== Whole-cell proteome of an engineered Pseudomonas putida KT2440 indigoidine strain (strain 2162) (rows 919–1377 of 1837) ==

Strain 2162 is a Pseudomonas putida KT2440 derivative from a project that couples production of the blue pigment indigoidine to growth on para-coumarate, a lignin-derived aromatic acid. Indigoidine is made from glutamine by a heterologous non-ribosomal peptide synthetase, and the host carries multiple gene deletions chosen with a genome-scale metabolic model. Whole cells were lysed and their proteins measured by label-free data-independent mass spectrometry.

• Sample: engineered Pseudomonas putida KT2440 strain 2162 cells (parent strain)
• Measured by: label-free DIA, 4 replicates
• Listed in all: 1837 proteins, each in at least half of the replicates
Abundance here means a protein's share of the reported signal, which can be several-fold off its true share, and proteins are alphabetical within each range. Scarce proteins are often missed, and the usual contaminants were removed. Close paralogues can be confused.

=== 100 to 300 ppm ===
symbol,accession,protein
aer-2,Q88L25,Aerotaxis receptor Aer-2
algT,Q88MZ1,RNA polymerase sigma factor
anmK,Q88QQ4,Anhydro-N-acetylmuramic acid kinase
aruG,Q88EI3,Arginine N-succinyltransferase
bkdB,Q88EQ0,"2-oxoisovalerate dehydrogenase, lipoamide acyltransferase component"
cheZ,Q88EW3,Protein phosphatase CheZ
cspD,Q88FS3,Cold-shock protein CspD
csrA,Q88G93,Translational regulator CsrA
dbpA,Q88D75,ATP-dependent RNA helicase DbpA
dcd,Q88NV4,dCTP deaminase
dppD,Q88PH1,"Dipeptide ABC transporter, ATP-binding protein"
folE1,Q88LV4,GTP cyclohydrolase 1 1
gcvP2,Q88CI9,Glycine dehydrogenase (decarboxylating) 2
gloA,Q88GF8,Lactoylglutathione lyase
hisI,Q88D15,Phosphoribosyl-AMP cyclohydrolase
malQ,Q88FN7,4-alpha-glucanotransferase
metR-1,Q88NZ0,Transcriptional activator MetR
metXS,Q88CT3,Homoserine O-succinyltransferase
mmsA-1,Q88Q97,Methylmalonate-semialdehyde dehydrogenase
mnmG,Q88RW8,tRNA uridine 5-carboxymethylaminomethyl modification enzyme MnmG
msbA,Q88D92,ATP-dependent lipid A-core flippase
mscL,Q88E23,Large-conductance mechanosensitive channel
nadK,Q88LC3,NAD kinase
orn,Q88DC5,Oligoribonuclease
pgl,Q88P30,6-phosphogluconolactonase
phoQ,Q88NM0,Histidine kinase
PP_0002,P0A149,Uncharacterized protein PP_0002
PP_0296,Q88R38,"Glycine betaine/L-proline ABC transporter, periplasmic binding protein"
PP_0357,Q88QX7,ACT domain protein
PP_0367,Q88QW7,Pyrroloquinoline quinone biosynthesis protein PqqE
PP_0742,Q88PV6,Renalase
PP_0864,Q88PI6,"Ornithine decarboxylase, putative"
PP_0891,Q88PF9,Lipid/polyisoprenoid-binding YceI-like domain-containing protein
PP_1070,Q88NY3,"Amino acid ABC transporter, permease protein"
PP_1134,Q88NS1,FAD-dependent protein C-terminal domain-containing protein
PP_1659,Q88MB5,Cytochrome C
PP_1790,Q88LY6,"Acylneuraminate cytidylyltransferase, putative"
PP_2006,Q88LC9,Protein OrfX2/OrfX3/P47 domain-containing protein
PP_2036,Q88L99,"Dihydrodipicolinate synthase, putative"
PP_2536,Q88JW1,Glutathione S-transferase family protein
PP_2933,Q88IR6,Glutathione S-transferase family protein
PP_3091,Q88IA8,ImcF-like family protein
PP_3092,Q88IA7,Type IV / VI secretion system DotU domain-containing protein
PP_3706,Q88GL5,ATP-grasp fold RimK-type domain-containing protein
PP_3922,Q88G04,"SohB protein, peptidase U7 family"
PP_4030,Q88FQ7,Enoyl-CoA hydratase/isomerase family protein
PP_4200,Q88F98,Solute-binding protein family 3/N-terminal domain-containing protein
PP_4295,Q88F05,"Transcriptional regulator, TetR family"
PP_4588,Q88E78,Nitroreductase family protein
PP_4633,Q88E35,SMc04008-like domain-containing protein
PP_4707,Q88DW1,OsmY-related protein
PP_4802,Q88DM3,UPF0250 protein PP_4802
PP_4819,Q88DK6,Zinc finger/thioredoxin putative domain-containing protein
PP_4943,Q88D84,"Glycosyl transferase, putative"
PP_5090,Q88CU0,Cell division protein
PP_5182,Q88CJ8,"Aminotransferase, class III"
PP_5231,Q88CF0,"Hydrolase, haloacid dehalogenase-like family"
PP_5235,Q88CE6,Ubiquinone biosynthesis accessory factor UbiK
PP_5267,Q88CB4,Cytochrome c5
PP_5304,Q88C79,"Lipoprotein, putative"
prfC,Q88PH8,Peptide chain release factor 3
ribA,Q88QH1,GTP cyclohydrolase-2
tolQ,Q88NI8,Biopolymer transport protein TolQ
ttg2A,Q88P94,"Toluene tolerance ABC efflux transporter, ATP-binding protein"
xenB,Q88PD0,Xenobiotic reductase B

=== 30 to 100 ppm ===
gene_name,accession,name
aguA,Q88R68,Agmatine deiminase
algZ,Q88EJ2,Alginate biosynthesis transcriptional activator
apaG,Q88QT7,Protein ApaG
apaH,Q88QT8,"Bis(5'-nucleosyl)-tetraphosphatase, symmetrical"
apt,Q88F33,Adenine phosphoribosyltransferase
arcD,Q88P51,Arginine/ornithine antiporter
asnB,Q88M25,Asparagine synthetase
aspA,Q88C45,Aspartate ammonia-lyase
aspC,Q88GK0,Aspartate aminotransferase
astD,Q88EI4,N-succinylglutamate 5-semialdehyde dehydrogenase
bglX,Q88N13,Periplasmic beta-glucosidase
bioA,Q88D44,Adenosylmethionine-8-amino-7-oxononanoate aminotransferase
bioF,Q88QX1,8-amino-7-oxononanoate synthase
braG,Q88NR8,"Branched-chain amino acid ABC transporter, ATP-binding protein"
cbpM,Q88DH8,Chaperone modulatory protein CbpM
ccmE,Q88EX9,Cytochrome c-type biogenesis protein CcmE
ccoN-1,Q88F49,"Cytochrome c oxidase, cbb3-type, subunit I"
ccoN-2,Q88F44,"Cytochrome c oxidase, cbb3-type, subunit I"
ccoO-2,Q88F43,"Cytochrome c oxidase, cbb3-type, subunit II"
cheV-3,Q88ER0,Chemotaxis protein CheV
cmpX,Q88L48,CmpX protein
coaE,Q88Q65,Dephospho-CoA kinase
cobO,Q88MA2,Cob(I)alamin adenosyltransferase
codA,Q88I13,Cytosine deaminase
coq7,Q88QR1,3-demethoxyubiquinol 3-hydroxylase
csdA,Q9Z408,Probable cysteine desulfurase
cti,Q88KB4,Esterified fatty acid cis/trans isomerase
cyaY,Q88CF6,Iron-sulfur cluster assembly protein CyaY
cysA,Q88CL2,Sulfate/thiosulfate import ATP-binding protein CysA
cysE,Q88PL0,Serine O-acetyltransferase
cysQ,Q88R73,"3'(2'),5'-bisphosphate nucleotidase"
czrR-1,Q88RV0,DNA-binding response regulator CzrR
dapF,Q88CF3,Diaminopimelate epimerase
dnaA,P0A116,Chromosomal replication initiator protein DnaA
dnaE,Q88MG5,DNA-directed DNA polymerase
dsrE,Q88FT9,DsrE protein
dxr,Q88MH4,1-deoxy-D-xylulose 5-phosphate reductoisomerase
eda,Q88P29,2-dehydro-3-deoxyphosphogluconate aldolase/4-hydroxy-2-oxoglutarate aldolase
engB,Q88RK5,Probable GTP-binding protein EngB
epd,Q88D63,D-erythrose-4-phosphate dehydrogenase
era,Q88MY4,GTPase Era
est,Q88FR2,Esterase
eutB,Q88QF1,"Ethanolamine ammonia-lyase, heavy subunit"
fabF,Q88LL4,3-oxoacyl-[acyl-carrier-protein] synthase 2
fadD2,Q88EB6,Long-chain-fatty-acid--CoA ligase
fkpB,Q88Q90,Peptidyl-prolyl cis-trans isomerase
flgG,Q88ER8,Flagellar basal-body rod protein FlgG
fliN,Q88EU6,Flagellar motor switch protein FliN
fliS,Q88ES8,Flagellar biosynthetis protein FliS
fmt,Q88RR2,Methionyl-tRNA formyltransferase
fruB,Q88PQ5,"Phosphotransferase system, fructose-specific EI/HPr/EIIA components"
ftsE,Q88CS0,"Cell division ABC transporter, ATP-binding protein FtsE"
ftsX,Q88CS1,Cell division protein FtsX
gatC,Q88PB8,Aspartyl/glutamyl-tRNA(Asn/Gln) amidotransferase subunit C
ggt-1,Q88H30,Gamma-glutamyltransferase
glgX,Q88FN4,Glycogen operon protein GlgX homolog
glnD,Q88MI2,Bifunctional uridylyltransferase/uridylyl-removing enzyme
gloB,Q88FF3,Hydroxyacylglutathione hydrolase
glpK,Q88NX8,Glycerol kinase
glpR,Q88NX9,Glycerol-3-phosphate regulon repressor
glxR,Q88F01,2-hydroxy-3-oxopropionate reductase
gmk,Q88C87,Guanylate kinase
gshA,Q88R90,Glutamate--cysteine ligase
hemC,Q88RE5,Porphobilinogen deaminase
hemF,Q88RQ6,Oxygen-dependent coproporphyrinogen-III oxidase
hemH,Q88PV4,Ferrochelatase
hflX,Q88DD4,GTPase HflX
hprA,Q88PT6,Glycerate dehydrogenase
hsdR,Q88DS9,"Type I restriction-modification system, R subunit"
hsdS,Q88DS7,"Type I restriction-modification system, S subunit"
htpX,Q88LQ8,Protease HtpX
hutH,Q88CZ7,Histidine ammonia-lyase
hyi,Q88F02,Hydroxypyruvate isomerase
ibpA,Q88LF1,Heat-shock protein IbpA
iscU,Q88PK7,Iron-sulfur cluster assembly scaffold protein IscU
ispA,Q88QG6,Geranyltranstransferase
kdsA2,Q88LX0,2-dehydro-3-deoxyphosphooctonate aldolase 2
kdtA,Q88D99,3-deoxy-D-manno-octulosonic-acid transferase
lipB,Q88DM4,Octanoyltransferase
lldD,Q88DT3,L-lactate dehydrogenase
lnt,Q88DN4,Apolipoprotein N-acyltransferase
lolB,Q88PX4,Outer-membrane lipoprotein LolB
lpd3,Q88C17,Dihydrolipoyl dehydrogenase
lptA,Q88P98,Lipopolysaccharide export system protein LptA
lptC,Q88P97,Lipopolysaccharide export system protein LptC
lpxB,Q88MG7,Lipid-A-disaccharide synthase
lpxD,Q88MH0,UDP-3-O-acylglucosamine N-acyltransferase
mcpA,Q88KP1,Methyl-accepting chemotaxis protein McpA
mcpP,Q88IY8,Methyl-accepting chemotaxis protein McpP
metW,Q88CT2,Methionine biosynthesis protein
mexT,Q88J23,Transcriptional regulator MexT
miaA,Q88DD2,tRNA dimethylallyltransferase
mioC,Q88E40,MioC protein
moaB-1,Q88L15,Molybdenum cofactor biosynthesis protein B
mqo2,Q88NF9,Probable malate:quinone oxidoreductase 2
mreC,Q88PB6,Rod shape determining protein MreC
murG,Q88N76,UDP-N-acetylglucosamine--N-acetylmuramyl-(pentapeptide) pyrophosphoryl-undecaprenol N-acetylglucosamine transferase
mutL,Q88DD1,DNA mismatch repair protein MutL
ndh,Q88Q70,NADH dehydrogenase
nfuA,Q88KB2,Fe/S biogenesis protein NfuA
nnrD,Q88DC8,ADP-dependent (S)-NAD(P)H-hydrate dehydratase
nudC,Q88FQ8,NAD-capped RNA hydrolase NudC
nuoA,Q88FH7,NADH-quinone oxidoreductase subunit A
nuoH,Q88FH1,NADH-quinone oxidoreductase subunit H
omlA,Q88DT8,Outer membrane protein assembly factor BamE
opgH,Q88D04,Glucans biosynthesis glucosyltransferase H
pcm,Q88MF0,Protein-L-isoaspartate O-methyltransferase
pdxB,Q88L20,Erythronate-4-phosphate dehydrogenase
pepP,Q88CI1,Aminopeptidase P II
pet18,Q88I17,Aminopyrimidine aminohydrolase
phhB,Q88EH2,Pterin-4-alpha-carbinolamine dehydratase
pilH,Q88D37,Type IV pili response regulator PilH
pncB,Q88DF7,Nicotinate phosphoribosyltransferase
pntB,Q88RH4,NAD(P) transhydrogenase subunit beta
PP_0063,Q88RR6,"Lipid A biosynthesis lauroyl acyltransferase, putative"
PP_0064,Q88RR5,TPR domain protein
PP_0086,Q88RP3,Dodecin flavoprotein
PP_0088,Q88RP1,Luciferase-like monooxygenase
PP_0091,Q88RN8,"Lipoprotein, putative"
PP_0120,Q88RK9,"Zinc ABC transporter, periplasmic zinc-binding protein ZnuA, putative"
PP_0129,Q88RK0,GGDEF domain protein
PP_0130,Q88RJ9,N-acetylmuramoyl-L-alanine amidase family protein
PP_0140,Q88RI9,Mce/MlaD domain-containing protein
PP_0167,Q88RG3,Toxin secretion ATP-binding protein
PP_0175,Q88RF5,"Transcriptional regulator, MarR family"
PP_0183,Q88RE7,Glutathione S-transferase family protein
PP_0203,Q88RC9,"Tabtoxinine-beta-lactam limiting dipeptidase, putative"
PP_0228,Q88RA5,Serine acetyltransferase
PP_0283,Q88R51,"Amino acid ABC transporter, ATP-binding protein"
PP_0321,Q88R13,L-threonine aldolase
PP_0335,Q88QZ9,Glutathione S-transferase family protein
PP_0346,Q88QY8,"Heptose kinase WapQ, putative"
PP_0347,Q88QY7,Serine/threonine protein kinase
PP_0354,Q88QY0,CBS domain protein
PP_0411,Q88QS7,Polyamine-transporting ATPase
PP_0430,Q88QQ8,Uncharacterized protein
PP_0488,Q88QK2,"Oxidoreductase, short chain dehydrogenase/reductase family"
PP_0500,Q88QJ2,dTDP-4-rhamnose reductase-related protein
PP_0501,Q88QJ1,NAD-dependent epimerase/dehydratase family protein
PP_0509,Q88QI3,Uncharacterized protein
PP_0512,Q88QI1,Lipoprotein
PP_0580,Q88QB4,MaoC domain protein
PP_0582,Q88QB2,Thiolase family protein
PP_0586,Q88QA8,Heavy metal translocating P-type ATPase
PP_0596,Q88Q98,Beta-alanine--pyruvate transaminase
PP_0599,Q88Q96,PqiB family protein
PP_0735,Q88PW3,"Molybdopterin biosynthesis MoeB protein, putative"
PP_0747,Q88PV1,"Hypoxanthine phosphoribosyltransferase, putative"
PP_0756,Q88PU2,Phospholipid/glycerol acyltransferase domain-containing protein
PP_0769,Q88PS9,Sensor histidine kinase
PP_0777,Q88PS1,Glutathione peroxidase
PP_0803,Q88PP5,"Protein secretion ABC efflux system, membrane fusion protein"
PP_0804,Q88PP4,"Protein secretion ABC efflux system, permease and ATP-binding protein"
PP_0805,Q88PP3,Outer membrane efflux protein
PP_0837,Q88PL3,Regulator of flagellation
PP_0848,Q88PK2,Donor of Fe2+ and regulator of cysteine desulfurase activity
PP_0858,Q88PJ2,"Aminotransferase, class I"
PP_0859,Q88PJ1,Carbon-nitrogen hydrolase family protein
PP_0869,Q88PI1,"Glycine betaine/carnitine/choline ABC transporter, permease protein, putative"
PP_0914,Q88PD6,GGDEF domain protein
PP_0919,Q88PD1,ATPase
PP_0973,Q88P80,Nucleoid-associated protein PP_0973
PP_0982,Q88P71,Lipopolysaccharide export system permease protein LptF
PP_1066,Q88NY7,Sigma-54 dependent response regulator
PP_1068,Q88NY5,"Amino acid ABC transporter, ATP-binding protein"
PP_1078,Q88NX5,"ABC transporter, ATP-binding protein, putative"
PP_1087,Q88NW6,"Outer membrane protein, OmpA family"
PP_1104,Q88NV0,AotO-related protein
PP_1120,Q88NT4,Uncharacterized protein
PP_1122,Q88NT2,OmpA family protein
PP_1143,Q88NR2,3-hydroxyisobutyrate dehydrogenase family protein
PP_1201,Q88NK6,Bacterial virulence domain-containing protein
PP_1214,Q88NJ3,Probable transcriptional regulatory protein PP_1214
PP_1236,Q88NH3,"Glycine cleavage system transcriptional repressor, putative"
PP_1269,Q88NE3,Universal stress protein family
PP_1302,Q88NB0,GTP cyclohydrolase 1 type 2 homolog
PP_1353,Q88N63,Small-conductance mechanosensitive channel
PP_1358,Q88N58,Heme iron utilization protein
PP_1359,Q88N57,Membrane protein FxsA
PP_1363,Q88N53,Tetratricopeptide repeat protein
PP_1400,Q88N16,Dicarboxylate MFS transporter
PP_1418,Q88N00,"Tricarboxylate transport protein TctC, putative"
PP_1453,Q88MW5,MutT/nudix family protein
PP_1475,Q88MU3,CAIB/BAIF family protein
PP_1517,Q88MQ3,RND efflux transporter
PP_1519,Q88MQ1,"Lipoprotein, putative"
PP_1526,Q88MP4,"Beta-(1-3)-glucosyl transferase, putative"
PP_1549,Q88MM2,"Transcriptional regulator, Cro/CI family"
PP_1616,Q88MF5,D-isomer specific 2-hydroxyacid dehydrogenase family protein
PP_1617,Q88MF4,"Esterase, putative"
PP_1631,Q88ME2,AMP nucleosidase
PP_1633,Q88ME0,Quorum-sensing-regulated virulence factor
PP_1657,Q88MB7,MazG family protein
PP_1663,Q88MB1,Dehydrogenase
PP_1668,Q88MA6,DnaA family protein
PP_1686,Q88M88,Glutathione peroxidase
PP_1721,Q88M53,"Hydrolase, haloacid dehalogenase-like family"
PP_1743,Q88M32,Sodium:solute symporter family protein
PP_1779,Q88LZ7,"Lipopolysaccharide ABC export system, ATP-binding protein"
PP_1821,Q88LV6,Glutathione S-transferase family protein
PP_1834,Q88LU3,Ankyrin domain protein
PP_1850,Q88LS8,"Membrane protein, putative"
PP_1865,Q877V8,"ISPpu8, transposase"
PP_1874,Q88LQ5,Glutathione peroxidase
PP_1877,Q88LQ2,GAF domain protein
PP_1878,Q88LQ1,Uncharacterized protein
PP_1894,Q88LN5,Glutathione S-transferase family protein
PP_1895,Q88LN4,"ABC transporter, ATP-binding protein"
PP_1898,Q88LN1,MotA/TolQ/ExbB proton channel family protein
PP_1901,Q88LM8,UPF0434 protein PP_1901
PP_1910,Q88LM0,Large ribosomal RNA subunit accumulation protein YceD
PP_1964,Q88LG8,"Deoxynucleotide monophosphate kinase, putative"
PP_1971,Q88LG2,DUF1285 domain-containing protein
PP_1987,Q88LE6,"Methlytransferase, UbiE/COQ5 family"
PP_1998,Q88LD7,Cell division protein
PP_2013,Q88LC2,Calcineurin-like phosphoesterase domain-containing protein
PP_2018,Q88LB7,BNR domain protein
PP_2053,Q88L82,DUF3144 domain-containing protein
PP_2081,Q88L54,Putative phosphoenolpyruvate synthase regulatory protein
PP_2121,Q88L16,"Lipoprotein, putative"
PP_2129,Q88L08,MOSC domain-containing protein
PP_2130,Q88L07,"Soluble lytic transglycosylase, putative"
PP_2140,Q88KZ8,PasA protein
PP_2180,Q88CJ8,"Aminotransferase, class III"
PP_2182,Q88KV7,ProQ/FinO domain-containing protein
PP_2206,Q88KT3,"Peptidase, U32 family"
PP_2308,Q88KI2,"Acyl-CoA thioesterase II, putative"
PP_2331,Q88KF9,Inactive transglutaminase fused to 7 transmembrane helices
PP_2332,Q88KF8,Retropepsin-like aspartic endopeptidase domain-containing protein
PP_2345,Q88KE5,PepSY domain-containing protein
PP_2356,Q88KD4,"Phytochrome family protein, putative"
PP_2424,Q88K67,"RNA 2',3'-cyclic phosphodiesterase"
PP_2436,Q88K55,"Transcriptional regulator, LysR family"
PP_2437,Q88K54,"Acyl-CoA dehydrogenase, putative"
PP_2476,Q88K17,"Alcohol dehydrogenase, zinc-containing"
PP_2488,Q88K05,"Succinic-semialdehyde dehydrogenase, putative"
PP_2491,Q88K02,ThiJ/PfpI family protein
PP_2526,Q88JX1,Integral membrane protein
PP_2545,Q88JV2,"Trans-aconitate methyltransferase, putative"
PP_2550,Q88JU7,Probable transcriptional regulatory protein PP_2550
PP_2601,Q88JP8,"Transcriptional regulator, IclR family"
PP_2791,Q88J58,Aminoglycoside phosphotransferase
PP_2833,Q88J16,"Transcriptional regulator, LysR family"
PP_2875,Q88IX4,Uncharacterized protein
PP_2942,Q88IQ7,Response regulator
PP_2944,Q88IQ5,Histidine kinase
PP_2962,Q88IN7,"Alcohol dehydrogenase, zinc-containing"
PP_3019,Q88II0,Carbon-nitrogen hydrolase family protein
PP_3071,Q88IC8,"Acetoacetyl-CoA synthetase, putative"
PP_3090,Q88IA9,OmpA domain protein
PP_3094,Q88IA5,Type VI secretion system lipoprotein TssJ
PP_3120,Q88I81,"Oxidoreductase, aldo/keto reductase family"
PP_3126,Q88I75,"Polysaccharide export protein, putative"
PP_3128,Q88I73,"Exopolysaccharide biosynthesis/transport protein, putative"
PP_3134,Q88I67,Conserved domain protein
PP_3140,Q88I61,"Glycosyl transferase, group 2 family protein"
PP_3157,Q88I44,Inositol monophosphatase family protein
PP_3186,Q88I16,"Transcriptional activator, putative"
PP_3227,Q88HX6,"Transcriptional regulator, LysR family"
PP_3232,Q88HX1,"Acetyltransferase, GNAT family"
PP_3234,Q88HW9,"Heat shock protein, HSP20 family"
PP_3496,Q88H65,Endoribonuclease L-PSP
PP_3530,Q88H35,S-ureidoglycine aminohydrolase
PP_3546,Q88H19,Sensory box histidine kinase/response regulator
PP_3547,Q88H18,"Oxidoreductase, short chain dehydrogenase/reductase family"
PP_3585,Q88GY1,"RND transporter, membrane fusion protein"
PP_3591,Q88GX6,"Malate dehydrogenase, putative"
PP_3602,Q88GW5,Ketoglutarate semialdehyde dehydrogenase
PP_3603,Q88GW4,"Transcriptional regulator, GntR family"
PP_3622,Q88GU5,"Isoquinoline 1-oxidoreductase, beta subunit, putative"
PP_3627,Q88GU0,Uncharacterized protein
PP_3636,Q88GT2,"Sulfonate ABC transporter, periplasmic sulfonate-binding protein, putative"
PP_3644,Q88GS4,"Monooxygenase subunit, putative"
PP_3707,Q88GL4,DUF6602 domain-containing protein
PP_3742,Q88GI1,Glutathione S-transferase family protein
PP_3822,Q88GA3,Cytochrome c family protein
PP_3823,Q88GA2,Cytochrome c-type protein
PP_3827,Q88G98,Nitronate monooxygenase
PP_3909,Q88G17,Uncharacterized protein
PP_3924,Q88G02,SCP2 domain-containing protein
PP_3925,Q88G01,Aminoglycoside phosphotransferase domain-containing protein
PP_3926,Q88G00,"Oxidoreductase, short-chain dehydrogenase/reductase family"
PP_4066,Q88FM3,"Enoyl-CoA hydratase, putative"
PP_4115,Q88FI1,Uncharacterized protein
PP_4147,Q88FF0,"Peptide ABC transporter, periplamic peptide-binding protein"
PP_4198,Q88FA0,OmpA family protein
PP_4199,Q88F99,"Lipoprotein, putative"
PP_4315,Q88EY5,"Phenazine biosynthesis protein, PhzF family"
PP_4316,Q88EY4,D-isomer specific 2-hydroxyacid dehydrogenase family protein
PP_4334,Q88EW8,ParA family protein
PP_4377,Q88ES6,"Flagellin FlaG, putative"
PP_4379,Q88ES4,3-oxoacyl-(Acyl-carrier-protein) synthase III
PP_4476,Q88EI6,Topoisomerase II
PP_4504,Q88EG1,LTXXQ domain protein
PP_4570,Q88E96,Aspartyl/asparaginy/proline hydroxylase domain-containing protein
PP_4583,Q88E83,"Peptidase, putative"
PP_4619,Q88E49,"Maleylacetoacetate isomerase, putative"
PP_4632,Q88E36,"Oxidoreductase, short-chain dehydrogenase/reductase family"
PP_4642,Q88E26,Cyclic diguanosine monophosphate-binding protein
PP_4646,Q88E22,"Ferredoxin--NADP+ reductase, putative"
PP_4668,Q88E00,"Transcriptional regulator, LysR family"
PP_4669,Q88DZ9,OmpA family protein
PP_4682,Q88DY6,"Lipoprotein, putative"
PP_4692,Q88DX6,"Aminotransferase, class I"
PP_4753,Q88DS0,"N-methylproline demethylase, putative"
PP_4766,Q88DQ7,"ATP-dependent RNA helicase, DEAD box family"
PP_4780,Q88DP4,"Acyl-CoA dehydrogenase, putative"
PP_4785,Q88DN9,Sel1 repeat family protein
PP_4799,Q88DM6,"Muramoyltetrapeptide carboxypeptidase, putative"
PP_4839,Q88DI6,"Membrane protein, putative"
PP_4856,Q88DG9,"Bacterioferritin, putative"
PP_4904,Q88DC3,"Motility protein, MotB family"
PP_4905,Q88DC2,"Motility protein, MotA family"
PP_4910,Q88DB7,Histidine kinase
PP_4911,Q88DB6,ABC-type transport auxiliary lipoprotein component domain-containing protein
PP_4933,Q88D94,Metal ABC transporter ATPase
PP_4938,Q88D89,"Glycosyl transferase, putative"
PP_4939,Q88D88,Glycosyltransferase family 2 protein
PP_4940,Q88D87,Glycosyltransferase
PP_4949,Q88D78,TldD/PmbA family protein
PP_4971,Q88D56,Membrane-bound lytic murein transglycosylase A
PP_5012,Q88D16,Ubiquinone biosynthesis accessory factor UbiJ
PP_5039,Q88CZ0,DUF924 domain-containing protein
PP_5070,Q88CW0,ParA family protein
PP_5099,Q88CT1,DUF4426 domain-containing protein
PP_5100,Q88CT0,dITP/XTP pyrophosphatase
PP_5113,Q88CR7,Predicted Zn-dependent peptidases
PP_5114,Q88CR6,Ribosomal RNA small subunit methyltransferase D
PP_5120,Q88CR0,Aldehyde dehydrogenase
PP_5154,Q88CM6,"Oxidoreductase, FAD-binding, putative"
PP_5157,Q88CM3,Conserved domain protein
PP_5163,Q88CL7,"Acetyltransferase, CysE/LacA/LpxA/NodL family"
PP_5165,Q88CL5,"Lipoprotein, putative"
PP_5174,Q88CK6,"Efflux membrane fusion protein, RND family"
PP_5207,Q88CH4,"ABC transporter, ATP-binding protein/permease protein, putative"
PP_5210,Q88CH1,"Alcohol dehydrogenase, zinc-containing"
PP_5212,Q88CG9,"Oxidoreductase, iron-sulfur-binding"
PP_5252,Q88CC9,Amidohydrolase 3 domain-containing protein
PP_5273,Q88CA8,"Oxidoreductase, putative"
PP_5279,Q88CA2,(S)-ureidoglycine aminohydrolase cupin domain-containing protein
PP_5324,Q88C59,Response regulator
PP_5345,Q88C38,"Acetyltransferase, GNAT family"
PP_5389,Q88BZ4,Isoprenylcysteine carboxyl methyltransferase
pqqB,Q88QV5,Coenzyme PQQ synthesis protein B
pqqC,Q88QV6,Pyrroloquinoline-quinone synthase
prfA,Q88PW5,Peptide chain release factor 1
prmA,Q88DK7,Ribosomal protein L11 methyltransferase
psd,Q88DB9,Phosphatidylserine decarboxylase proenzyme
pta,Q88PS4,Phosphate acetyltransferase
ptxS,Q88HH7,HTH-type transcriptional regulator PtxS
pxpA2,Q88E89,5-oxoprolinase subunit A 2
recG,Q88C73,ATP-dependent DNA helicase RecG
ribD,Q88QH9,Riboflavin biosynthesis protein RibD
ribE-1,Q88QH8,"Riboflavin synthase, alpha subunit"
ribF,Q88Q93,Riboflavin biosynthesis protein
rimO,Q88NL0,Ribosomal protein uS12 methylthiotransferase RimO
rlmB,Q88DE7,23S rRNA (guanosine-2'-O-)-methyltransferase RlmB
rlmE,Q88DV0,Ribosomal RNA large subunit methyltransferase E
rnk,Q88CF8,Nucleoside diphosphate kinase regulator
rpmH,P0A161,Large ribosomal subunit protein bL34
rsmA,Q88QT6,Ribosomal RNA small subunit methyltransferase A
rsmB,Q88RR3,Ribosomal RNA small subunit methyltransferase B
rsmC,Q88PT7,Ribosomal RNA small subunit methyltransferase C
rsmH,Q88N84,Ribosomal RNA small subunit methyltransferase H
ruvB,Q88NJ0,Holliday junction branch migration complex subunit RuvB
sbcC,Q88LB1,Exonuclease SbcC
sdhE,Q88MZ4,FAD assembly factor SdhE
secF,Q88PL4,Protein-export membrane protein SecF
selA,Q88QJ8,L-seryl-tRNA(Sec) selenium transferase
selB,Q88QJ7,Selenocysteine-specific translation elongation factor
selD,P59392,"Selenide, water dikinase"
selU,Q88PM7,tRNA 2-selenouridine synthase
sixA,Q88FD1,Phosphohistidine phosphatase SixA
smpB,Q88DT6,SsrA-binding protein
sspA,Q88N92,Stringent starvation protein A
surE,Q88MF1,5'-nucleotidase SurE
tesB,Q88DR1,Acyl-CoA thioesterase II
thiE,Q88DP1,Thiamine-phosphate synthase
thiO,Q88Q83,Glycine oxidase
tldD,Q88PB0,TldD protein
tpm,Q88LQ9,Thiopurine S-methyltransferase
trmA,Q88E14,tRNA/tmRNA (uracil-C(5))-methyltransferase
trmB,Q88CS7,tRNA (guanine-N(7)-)-methyltransferase
trmJ,Q88PL1,tRNA (cytidine/uridine-2'-O-)-methyltransferase TrmJ
truD,Q88MF2,tRNA pseudouridine synthase D
ttg2B,Q88P93,"Toluene tolerance ABC efflux transporter, permease"
ubiD,Q88CG8,3-octaprenyl-4-hydroxybenzoate carboxy-lyase
waaC,Q88QZ2,Heptosyltransferase I
waaF,Q88QZ3,Heptosyltransferase II
waaP,Q88QZ0,Lipopolysaccharide core heptose(I) kinase
wbpZ,Q88LX5,Glycosyl transferase WbpZ
xanA,Q88LZ9,Phosphomannomutase
xseA,Q88P26,Exodeoxyribonuclease 7 large subunit
xseB,Q88QG5,Exodeoxyribonuclease 7 small subunit